# AB hydrolase-1 domain-containing protein (CELE_Y73C8B.2) in Caenorhabditis elegans

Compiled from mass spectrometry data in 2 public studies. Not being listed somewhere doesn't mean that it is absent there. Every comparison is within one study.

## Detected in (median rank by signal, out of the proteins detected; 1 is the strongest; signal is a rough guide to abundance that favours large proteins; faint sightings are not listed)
young adult; rank 3700 of 5400 (1 study)

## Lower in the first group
UV-B (60 mJ/cm2, 6 h) vs mock treatment — whole L1 larvae of Caenorhabditis elegans (wild type N2) — 3.6× (n=5)
UV-B (60 mJ/cm2, 6 h) vs mock treatment — whole L1 larvae of Caenorhabditis elegans lin-52(n771) mutants — 2.8× (n=5)